Smtn smoothelin isoform X5, Cavia porcellus

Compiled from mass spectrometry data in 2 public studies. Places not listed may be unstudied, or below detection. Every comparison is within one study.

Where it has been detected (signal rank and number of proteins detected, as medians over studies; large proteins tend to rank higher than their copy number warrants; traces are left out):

- choroid: no. 3000 of 6700 (1 study)
- sclera: no. 3900 of 6100 (1 study)

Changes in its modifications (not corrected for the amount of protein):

- S655 phosphorylation (XP_012997261.1): left ventricle free wall of guinea pig hearts | aortic constriction plus isoproterenol heart failure vs sham control | 2.4× higher (n=4)
- S657 phosphorylation (XP_012997261.1): left ventricle free wall of guinea pig hearts | aortic constriction plus isoproterenol heart failure vs sham control | 1.7× higher (n=4)
- S657 phosphorylation (XP_012997261.1): left ventricle free wall of guinea pig hearts | SB p38 inhibitor treatment vs no inhibitor, both in aortic constriction plus isoproterenol heart failure | 1.6× lower (n=4)
- S667 phosphorylation (XP_012997261.1): left ventricle free wall of guinea pig hearts | aortic constriction plus isoproterenol heart failure vs sham control | 3.2× higher (n=4)
- S667 phosphorylation (XP_012997261.1): left ventricle free wall of guinea pig hearts | SB p38 inhibitor treatment vs no inhibitor, both in aortic constriction plus isoproterenol heart failure | 2.6× lower (n=4)
- S669 phosphorylation (XP_012997261.1): left ventricle free wall of guinea pig hearts | aortic constriction plus isoproterenol heart failure vs sham control | 3.7× higher (n=4)
- S669 phosphorylation (XP_012997261.1): left ventricle free wall of guinea pig hearts | SB p38 inhibitor treatment vs no inhibitor, both in aortic constriction plus isoproterenol heart failure | 4.5× lower (n=4)
- S670 phosphorylation (XP_012997261.1): left ventricle free wall of guinea pig hearts | aortic constriction plus isoproterenol heart failure vs sham control | 4.5× higher (n=4)
- S670 phosphorylation (XP_012997261.1): left ventricle free wall of guinea pig hearts | SB p38 inhibitor treatment vs no inhibitor, both in aortic constriction plus isoproterenol heart failure | 3.6× lower (n=4)
- S749 phosphorylation (XP_012997261.1): left ventricle free wall of guinea pig hearts | SB p38 inhibitor treatment vs no inhibitor, both in aortic constriction plus isoproterenol heart failure | 1.3× lower (n=4)